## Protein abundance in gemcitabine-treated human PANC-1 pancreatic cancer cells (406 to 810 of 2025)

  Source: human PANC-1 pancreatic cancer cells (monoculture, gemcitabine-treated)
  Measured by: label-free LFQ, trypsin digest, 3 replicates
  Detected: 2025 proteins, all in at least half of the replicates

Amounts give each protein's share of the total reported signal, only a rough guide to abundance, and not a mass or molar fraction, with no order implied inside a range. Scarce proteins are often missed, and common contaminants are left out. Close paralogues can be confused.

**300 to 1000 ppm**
  AARS1 (Alanine--tRNA ligase, cytoplasmic)
  ABCF1 (ATP-binding cassette sub-family F member 1)
  ACO2 (Aconitate hydratase, mitochondrial)
  ACOT7 (Cytosolic acyl coenzyme A thioester hydrolase)
  ACP1 (Low molecular weight phosphotyrosine protein phosphatase)
  ACTR1A (Alpha-centractin)
  ADH5 (Alcohol dehydrogenase class-3)
  ADK (Adenosine kinase)
  AIMP1 (Aminoacyl tRNA synthase complex-interacting multifunctional protein 1)
  AIMP2 (Aminoacyl tRNA synthase complex-interacting multifunctional protein 2)
  AK1 (Adenylate kinase isoenzyme 1)
  AK2 (Adenylate kinase 2, mitochondrial)
  AKT2 (RAC-beta serine/threonine-protein kinase)
  ALDH1A3 (Retinaldehyde dehydrogenase 3)
  ALYREF (THO complex subunit 4)
  ANP32E (Acidic leucine-rich nuclear phosphoprotein 32 family member E)
  ANXA11 (Annexin A11)
  ANXA4 (Annexin A4)
  AP2A1 (AP-2 complex subunit alpha-1)
  AP2B1 (AP-2 complex subunit beta)
  API5 (Apoptosis inhibitor 5)
  APRT (Adenine phosphoribosyltransferase)
  ARCN1 (Coatomer subunit delta)
  ARF1/ARF3 (ADP-ribosylation factor 1)
  ARL3 (ADP-ribosylation factor-like protein 3)
  ARPC2 (Actin-related protein 2/3 complex subunit 2)
  ARPC4 (Actin-related protein 2/3 complex subunit 4)
  ATOX1 (Copper transport protein ATOX1)
  B2M (Beta-2-microglobulin)
  BAG3 (BAG family molecular chaperone regulator 3)
  BASP1 (Brain acid soluble protein 1)
  BCAP31 (B-cell receptor-associated protein 31)
  BCCIP (BRCA2 and CDKN1A-interacting protein)
  BOLA2 (BolA-like protein 2)
  BTF3L4 (Transcription factor BTF3 homolog 4)
  BZW1 (eIF5-mimic protein 2)
  BZW2 (eIF5-mimic protein 1)
  CAND1 (Cullin-associated NEDD8-dissociated protein 1)
  CAPG (Macrophage-capping protein)
  CAPRIN1 (Caprin-1)
  CAPZA2 (F-actin-capping protein subunit alpha-2)
  CAST (Calpastatin)
  CAT (Catalase)
  CAVIN1 (Caveolae-associated protein 1)
  CBX3 (Chromobox protein homolog 3)
  CCAR2 (Cell cycle and apoptosis regulator protein 2)
  CDC37 (Hsp90 co-chaperone Cdc37)
  CDK1 (Cyclin-dependent kinase 1)
  CFL2 (Cofilin-2)
  CHMP4B (Charged multivesicular body protein 4b)
  CIAPIN1 (Anamorsin)
  CLTB (Clathrin light chain B)
  CMPK1 (UMP-CMP kinase)
  CNN2 (Calponin-2)
  CNPY2 (Protein canopy homolog 2)
  COPA (Coatomer subunit alpha)
  COPG1 (Coatomer subunit gamma-1)
  CSDE1 (Cold shock domain-containing protein E1)
  CUTA (Protein CutA)
  CYCS (Cytochrome c)
  DARS1 (Aspartate--tRNA ligase, cytoplasmic)
  DAZAP1 (DAZ-associated protein 1)
  DBNL (Drebrin-like protein)
  DCTN2 (Dynactin subunit 2)
  DCTPP1 (dCTP pyrophosphatase 1)
  DDAH1 (N(G),N(G)-dimethylarginine dimethylaminohydrolase 1)
  DDAH2 (Putative hydrolase DDAH2)
  DDX1 (ATP-dependent RNA helicase DDX1)
  DDX17 (Probable ATP-dependent RNA helicase DDX17)
  DECR1 (2,4-dienoyl-CoA reductase [(3E)-enoyl-CoA-producing], mitochondrial)
  DNAJA1 (DnaJ homolog subfamily A member 1)
  DNAJC8 (DnaJ homolog subfamily C member 8)
  DPP3 (Dipeptidyl peptidase 3)
  DPYSL2 (Dihydropyrimidinase-related protein 2)
  DUT (Deoxyuridine 5'-triphosphate nucleotidohydrolase, mitochondrial)
  EDF1 (Endothelial differentiation-related factor 1)
  EEA1 (Early endosome antigen 1)
  EHD1 (EH domain-containing protein 1)
  EHD2 (EH domain-containing protein 2)
  EHD4 (EH domain-containing protein 4)
  EIF1 (Eukaryotic translation initiation factor 1)
  EIF2S1 (Eukaryotic translation initiation factor 2 subunit 1)
  EIF2S2 (Eukaryotic translation initiation factor 2 subunit 2)
  EIF3E (Eukaryotic translation initiation factor 3 subunit E)
  EIF3F (Eukaryotic translation initiation factor 3 subunit F)
  EIF3G (Eukaryotic translation initiation factor 3 subunit G)
  EIF3H (Eukaryotic translation initiation factor 3 subunit H)
  EIF3K (Eukaryotic translation initiation factor 3 subunit K)
  EIF3L (Eukaryotic translation initiation factor 3 subunit L)
  EIF5 (Eukaryotic translation initiation factor 5)
  EIF5B (Eukaryotic translation initiation factor 5B)
  ENAH (Protein enabled homolog)
  ENSA (Alpha-endosulfine)
  ERP29 (Endoplasmic reticulum resident protein 29)
  ESD (S-formylglutathione hydrolase)
  ETF1 (Eukaryotic peptide chain release factor subunit 1)
  ETFB (Electron transfer flavoprotein subunit beta)
  FAM50A (Protein FAM50A)
  FBL (rRNA 2'-O-methyltransferase fibrillarin)
  FDPS (Farnesyl pyrophosphate synthase)
  FEN1 (Flap endonuclease 1)
  FHL2 (Four and a half LIM domains protein 2)
  FKBP3 (Peptidyl-prolyl cis-trans isomerase FKBP3)
  FUS (RNA-binding protein FUS)
  FXR1 (RNA-binding protein FXR1)
  GCN1 (Stalled ribosome sensor GCN1)
  GLOD4 (Glyoxalase domain-containing protein 4)
  GOLGA4 (Golgin subfamily A member 4)
  GOT1 (Aspartate aminotransferase, cytoplasmic)
  GOT2 (Aspartate aminotransferase, mitochondrial)
  H1-2 (Histone H1.2)
  H1-5 (Histone H1.5)
  HADH (Hydroxyacyl-coenzyme A dehydrogenase, mitochondrial)
  HADHB (Trifunctional enzyme subunit beta, mitochondrial)
  HDLBP (Vigilin)
  HLA-A (HLA class I histocompatibility antigen, A alpha chain)
  HNRNPA0 (Heterogeneous nuclear ribonucleoprotein A0)
  HNRNPA3 (Heterogeneous nuclear ribonucleoprotein A3)
  HSD17B10 (3-hydroxyacyl-CoA dehydrogenase type-2)
  HTATSF1 (17S U2 SnRNP complex component HTATSF1)
  HUWE1 (E3 ubiquitin-protein ligase HUWE1)
  HYOU1 (Hypoxia up-regulated protein 1)
  IDE (Insulin-degrading enzyme)
  IMPDH2 (Inosine-5'-monophosphate dehydrogenase 2)
  IMUP (Immortalization up-regulated protein)
  IPO5 (Importin-5)
  ITGB1 (Integrin beta-1)
  KARS1 (Lysine--tRNA ligase)
  KIF5B (Kinesin-1 heavy chain)
  KPNA4 (Importin subunit alpha-3)
  KTN1 (Kinectin)
  LAP3 (Cytosol aminopeptidase)
  LRRFIP1 (Leucine-rich repeat flightless-interacting protein 1)
  LUC7L2 (Putative RNA-binding protein Luc7-like 2)
  MANF (Mesencephalic astrocyte-derived neurotrophic factor)
  MARCKSL1 (MARCKS-related protein)
  MARS1 (Methionine--tRNA ligase, cytoplasmic)
  MCM6 (DNA replication licensing factor MCM6)
  MCTS1/MCTS2 (Malignant T-cell-amplified sequence 1)
  MRPL12 (Large ribosomal subunit protein bL12m)
  MTPN (Myotrophin)
  MYH14 (Myosin-14)
  NAA10 (N-alpha-acetyltransferase 10)
  NAMPT (Nicotinamide phosphoribosyltransferase)
  NANS (N-acetylneuraminate-9-phosphate synthase)
  NAXE (NAD(P)H-hydrate epimerase)
  NCAPG (Condensin complex subunit 3)
  NEDD8 (Ubiquitin-like protein NEDD8)
  NIT2 (Omega-amidase NIT2)
  NOLC1 (Nucleolar and coiled-body phosphoprotein 1)
  NUCKS1 (Nuclear ubiquitous casein and cyclin-dependent kinase substrate 1)
  NUDT1 (Oxidized purine nucleoside triphosphate hydrolase)
  OTUB1 (Ubiquitin thioesterase OTUB1)
  PABPC1/PABPC3 (Polyadenylate-binding protein 1)
  PAFAH1B3 (Platelet-activating factor acetylhydrolase IB subunit alpha1)
  PAK4 (Serine/threonine-protein kinase PAK 4)
  PARP1 (Poly [ADP-ribose] polymerase 1)
  PBDC1 (Protein PBDC1)
  PDAP1 (28 kDa heat- and acid-stable phosphoprotein)
  PDCD6IP (Programmed cell death 6-interacting protein)
  PEA15 (Astrocytic phosphoprotein PEA-15)
  PFDN1 (Prefoldin subunit 1)
  PFDN5 (Prefoldin subunit 5)
  PFN2 (Profilin-2)
  PGM1 (Phosphoglucomutase-1)
  PGM3 (Phosphoacetylglucosamine mutase)
  PHGDH (D-3-phosphoglycerate dehydrogenase)
  PKLR (Pyruvate kinase PKLR)
  PLOD2 (Procollagen-lysine,2-oxoglutarate 5-dioxygenase 2)
  PMM2 (Phosphomannomutase 2)
  PMPCA (Mitochondrial-processing peptidase subunit alpha)
  PPM1G (Protein phosphatase 1G)
  PPP1CA (Serine/threonine-protein phosphatase PP1-alpha catalytic subunit)
  PPP1R14A (Protein phosphatase 1 regulatory subunit 14A)
  PRDX4 (Peroxiredoxin-4)
  PRKAR1A (cAMP-dependent protein kinase type I-alpha regulatory subunit)
  PSAT1 (Phosphoserine aminotransferase)
  PSMB6 (Proteasome subunit beta type-6)
  PSMC1 (26S proteasome regulatory subunit 4)
  PSMC2 (26S proteasome regulatory subunit 7)
  PSMC5 (26S proteasome regulatory subunit 8)
  PSMC6 (26S proteasome regulatory subunit 10B)
  PSMD1 (26S proteasome non-ATPase regulatory subunit 1)
  PSMD11 (26S proteasome non-ATPase regulatory subunit 11)
  PSMD3 (26S proteasome non-ATPase regulatory subunit 3)
  PSMD4 (26S proteasome non-ATPase regulatory subunit 4)
  PSMD6 (26S proteasome non-ATPase regulatory subunit 6)
  PSMD7 (26S proteasome non-ATPase regulatory subunit 7)
  PSME1 (Proteasome activator complex subunit 1)
  PTMS (Parathymosin)
  PURB (Transcriptional regulator protein Pur-beta)
  PXN (Paxillin)
  QARS1 (Glutamine--tRNA ligase)
  RAB11B/RAB11A (Ras-related protein Rab-11B)
  RAB1A (Ras-related protein Rab-1A)
  RAB6A (Ras-related protein Rab-6A)
  RAB7A (Ras-related protein Rab-7a)
  RACK1 (Small ribosomal subunit protein RACK1)
  RAD23B (UV excision repair protein RAD23 homolog B)
  RAD50 (DNA repair protein RAD50)
  RAP1B/RAP1BL/RAP1A (Ras-related protein Rap-1b)
  RCC1 (Regulator of chromosome condensation)
  RHOC (Rho-related GTP-binding protein RhoC)
  ROCK2 (Rho-associated protein kinase 2)
  RPA2 (Replication protein A 32 kDa subunit)
  RPL10/RPL10L (Large ribosomal subunit protein uL16)
  RPL11 (Large ribosomal subunit protein uL5)
  RPL13 (Large ribosomal subunit protein eL13)
  RPL19 (Large ribosomal subunit protein eL19)
  RPL23A (Large ribosomal subunit protein uL23)
  RPL26/RPL26L1 (Large ribosomal subunit protein uL24)
  RPL27 (Large ribosomal subunit protein eL27)
  RPL27A (Large ribosomal subunit protein uL15)
  RPL3 (Large ribosomal subunit protein uL3)
  RPL32 (Large ribosomal subunit protein eL32)
  RPL35 (Large ribosomal subunit protein uL29)
  RPL35A (Large ribosomal subunit protein eL33)
  RPL6 (Large ribosomal subunit protein eL6)
  RPL7 (Large ribosomal subunit protein uL30)
  RPL7A (Large ribosomal subunit protein eL8)
  RPLP0/RPLP0P6 (Large ribosomal subunit protein uL10)
  RPLP1 (Large ribosomal subunit protein P1)
  RPS11 (Small ribosomal subunit protein uS17)
  RPS13 (Small ribosomal subunit protein uS15)
  RPS14 (Small ribosomal subunit protein uS11)
  RPS17 (Small ribosomal subunit protein eS17)
  RPS19 (Small ribosomal subunit protein eS19)
  RPS20 (Small ribosomal subunit protein uS10)
  RPS25 (Small ribosomal subunit protein eS25)
  RPS28 (Small ribosomal subunit protein eS28)
  RPS4X (Small ribosomal subunit protein eS4, X isoform)
  RPS5 (Small ribosomal subunit protein uS7)
  RPS6 (Small ribosomal subunit protein eS6)
  RPS8 (Small ribosomal subunit protein eS8)
  RPS9 (Small ribosomal subunit protein uS4)
  RRM2 (Ribonucleoside-diphosphate reductase subunit M2)
  RTCB (RNA-splicing ligase RtcB homolog)
  RTN4 (Reticulon-4)
  RTRAF (RNA transcription, translation and transport factor protein)
  S100A13 (Protein S100-A13)
  SAE1 (SUMO-activating enzyme subunit 1)
  SAR1A (Small COPII coat GTPase SAR1A)
  SARS1 (Serine--tRNA ligase, cytoplasmic)
  SBDS (Ribosome maturation protein SBDS)
  SCRN1 (Secernin-1)
  SEPTIN11 (Septin-11)
  SERBP1 (SERPINE1 mRNA-binding protein 1)
  SERF2 (Small EDRK-rich factor 2)
  SERPINB6 (Serpin B6)
  SF1 (Splicing factor 1)
  SF3A3 (Splicing factor 3A subunit 3)
  SF3B2 (Splicing factor 3B subunit 2)
  SH3BGRL (Adapter SH3BGRL)
  SMAP (Small acidic protein)
  SMC3 (Structural maintenance of chromosomes protein 3)
  SND1 (Staphylococcal nuclease domain-containing protein 1)
  SNRNP70 (U1 small nuclear ribonucleoprotein 70 kDa)
  SNRPC (U1 small nuclear ribonucleoprotein C)
  SNRPD1 (Small nuclear ribonucleoprotein Sm D1)
  SNRPE (Small nuclear ribonucleoprotein E)
  SNRPF (Small nuclear ribonucleoprotein F)
  SNX3 (Sorting nexin-3)
  SPAG9 (C-Jun-amino-terminal kinase-interacting protein 4)
  SPTAN1 (Spectrin alpha chain, non-erythrocytic 1)
  SPTBN1 (Spectrin beta chain, non-erythrocytic 1)
  SRI (Sorcin)
  SRP14 (Signal recognition particle 14 kDa protein)
  SRP9 (Signal recognition particle 9 kDa protein)
  STAT3 (Signal transducer and activator of transcription 3)
  SUCLG1 (Succinate--CoA ligase [ADP/GDP-forming] subunit alpha, mitochondrial)
  SUMF2 (Inactive C-alpha-formylglycine-generating enzyme 2)
  SUMO1/SUMO1P1 (Small ubiquitin-related modifier 1)
  SWAP70 (Switch-associated protein 70)
  TCEA1 (Transcription elongation factor A protein 1)
  TGM2 (Protein-glutamine gamma-glutamyltransferase 2)
  TMA7 (Translation machinery-associated protein 7)
  TMOD3 (Tropomodulin-3)
  TNPO1 (Transportin-1)
  TPM1 (Tropomyosin alpha-1 chain)
  TRAP1 (Heat shock protein 75 kDa, mitochondrial)
  TRMT112 (Multifunctional methyltransferase subunit TRM112-like protein)
  TUBB6 (Tubulin beta-6 chain)
  TXNL1 (Thioredoxin-like protein 1)
  UAP1 (UDP-N-acetylhexosamine pyrophosphorylase)
  UBE2I (SUMO-conjugating enzyme UBC9)
  UBE2K (Ubiquitin-conjugating enzyme E2 K)
  UBE2L3/UBE2L5 (Ubiquitin-conjugating enzyme E2 L3)
  USO1 (General vesicular transport factor p115)
  USP5 (Ubiquitin carboxyl-terminal hydrolase 5)
  VAT1 (Synaptic vesicle membrane protein VAT-1 homolog)
  VPS29 (Vacuolar protein sorting-associated protein 29)
  VPS35 (Vacuolar protein sorting-associated protein 35)
  WARS1 (Tryptophan--tRNA ligase, cytoplasmic)
  XPO1 (Exportin-1)
  ZYX (Zyxin)

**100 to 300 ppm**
  ABHD14B (Putative protein-lysine deacylase ABHD14B)
  ACAA2 (3-ketoacyl-CoA thiolase, mitochondrial)
  ACADM (Medium-chain specific acyl-CoA dehydrogenase, mitochondrial)
  AHSA1 (Activator of 90 kDa heat shock protein ATPase homolog 1)
  AIP (AH receptor-interacting protein)
  ALDH18A1 (Delta-1-pyrroline-5-carboxylate synthase)
  ALDH9A1 (4-trimethylaminobutyraldehyde dehydrogenase)
  ANXA7 (Annexin A7)
  ARPC5L (Actin-related protein 2/3 complex subunit 5-like protein)
  ATXN2L (Ataxin-2-like protein)
  BLMH (Bleomycin hydrolase)
  BLVRB (Flavin reductase (NADPH))
  BUB3 (Mitotic checkpoint protein BUB3)
  CAPN2 (Calpain-2 catalytic subunit)
  CHCHD2/CHCHD2P9 (Coiled-coil-helix-coiled-coil-helix domain-containing protein 2)
  CHMP5 (Charged multivesicular body protein 5)
  CKAP5 (Cytoskeleton-associated protein 5)
  CKS1B (Cyclin-dependent kinases regulatory subunit 1)
  COPB2 (Coatomer subunit beta')
  CRYZ (Quinone oxidoreductase)
  CZIB (CXXC motif containing zinc binding protein)
  DDB1 (DNA damage-binding protein 1)
  DDX6 (Probable ATP-dependent RNA helicase DDX6)
  DENR (Density-regulated protein)
  DLAT (Dihydrolipoyllysine-residue acetyltransferase component of pyruvate dehydrogenase complex, mitochondrial)
  DNAJB11 (DnaJ homolog subfamily B member 11)
  DNM1L (Dynamin-1-like protein)
  DYNC1I2 (Cytoplasmic dynein 1 intermediate chain 2)
  DYNC1LI1 (Cytoplasmic dynein 1 light intermediate chain 1)
  EFHD2 (EF-hand domain-containing protein D2)
  EIF4A3 (Eukaryotic initiation factor 4A-III)
  EIF4E (Eukaryotic translation initiation factor 4E)
  EIF6 (Eukaryotic translation initiation factor 6)
  EPB41L2 (Band 4.1-like protein 2)
  ERO1A (ERO1-like protein alpha)
  FAM136A (Protein FAM136A)
  G3BP2 (Ras GTPase-activating protein-binding protein 2)
  GFPT1 (Glutamine--fructose-6-phosphate aminotransferase [isomerizing] 1)
  GRB2 (Growth factor receptor-bound protein 2)
  GSTM3 (Glutathione S-transferase Mu 3)
  H2AZ2/H2AZ1 (Histone H2A.V)
  HEXB (Beta-hexosaminidase subunit beta)
  HGS (Hepatocyte growth factor-regulated tyrosine kinase substrate)
  HMGN1 (Non-histone chromosomal protein HMG-14)
  IDH1 (Isocitrate dehydrogenase [NADP] cytoplasmic)
  IGBP1 (Immunoglobulin-binding protein 1)
  ILF3 (Interleukin enhancer-binding factor 3)
  IMPA1 (Inositol monophosphatase 1)
  KPNA2 (Importin subunit alpha-1)
  KPNA6 (Importin subunit alpha-7)
  LIMA1 (LIM domain and actin-binding protein 1)
  LSM6 (U6 snRNA-associated Sm-like protein LSm6)
  LTA4H (Leukotriene A-4 hydrolase)
  MAT2B (Methionine adenosyltransferase 2 subunit beta)
  MBNL1 (Muscleblind-like protein 1)
  MED29 (Mediator of RNA polymerase II transcription subunit 29)
  MYDGF (Myeloid-derived growth factor)
  NAA50 (N-alpha-acetyltransferase 50)
  NES (Nestin)
  NIPSNAP1 (Protein NipSnap homolog 1)
  NPLOC4 (Nuclear protein localization protein 4 homolog)
  NSUN2 (RNA cytosine C(5)-methyltransferase NSUN2)
  PAFAH1B2 (Platelet-activating factor acetylhydrolase IB subunit alpha2)
  PDHB (Pyruvate dehydrogenase E1 component subunit beta, mitochondrial)
  PDXK (Pyridoxal kinase)
  PFDN4 (Prefoldin subunit 4)
  PITPNB (Phosphatidylinositol transfer protein beta isoform)
  PNPT1 (Polyribonucleotide nucleotidyltransferase 1, mitochondrial)
  PPP2CA (Serine/threonine-protein phosphatase 2A catalytic subunit alpha isoform)
  RANGAP1 (Ran GTPase-activating protein 1)
  RCN2 (Reticulocalbin-2)
  REEP5 (Receptor expression-enhancing protein 5)
  RPL15 (Large ribosomal subunit protein eL15)
  RPL28 (Large ribosomal subunit protein eL28)
  RPL31 (Large ribosomal subunit protein eL31)
  RPL37A (Large ribosomal subunit protein eL43)
  RPL5 (Large ribosomal subunit protein uL18)
  RPL8 (Large ribosomal subunit protein uL2)
  RPS15A (Small ribosomal subunit protein uS8)
  RPS16 (Small ribosomal subunit protein uS9)
  RPS26/RPS26P11 (Small ribosomal subunit protein eS26)
  RPS27 (Small ribosomal subunit protein eS27)
  RPS29 (Small ribosomal subunit protein uS14)
  RPSA (Small ribosomal subunit protein uS2)
  RRM1 (Ribonucleoside-diphosphate reductase large subunit)
  SCP2 (Sterol carrier protein 2)
  SF3A1 (Splicing factor 3A subunit 1)
  SF3B4 (Splicing factor 3B subunit 4)
  SGTA (Small glutamine-rich tetratricopeptide repeat-containing protein alpha)
  SHMT2 (Serine hydroxymethyltransferase, mitochondrial)
  SLK (STE20-like serine/threonine-protein kinase)
  SMARCC2 (SWI/SNF complex subunit SMARCC2)
  SNX12 (Sorting nexin-12)
  SNX6 (Sorting nexin-6)
  SRRT (Serrate RNA effector molecule homolog)
  STRAP (Serine-threonine kinase receptor-associated protein)
  SUGT1 (Protein SGT1 homolog)
  SUPT5H (Transcription elongation factor SPT5)
  TFG (Protein TFG)
  TP53BP1 (TP53-binding protein 1)
  TRIM25 (E3 ubiquitin/ISG15 ligase TRIM25)
  TUBB2A/TUBB2B (Tubulin beta-2A chain)
  TWF2 (Twinfilin-2)
  TXLNA (Alpha-taxilin)
  UBE2V2 (Ubiquitin-conjugating enzyme E2 variant 2)
  UBE2Z (Ubiquitin-conjugating enzyme E2 Z)
  UBXN1 (UBX domain-containing protein 1)
  UFM1 (Ubiquitin-fold modifier 1)
  UGP2 (UTP--glucose-1-phosphate uridylyltransferase)
  USP14 (Ubiquitin carboxyl-terminal hydrolase 14)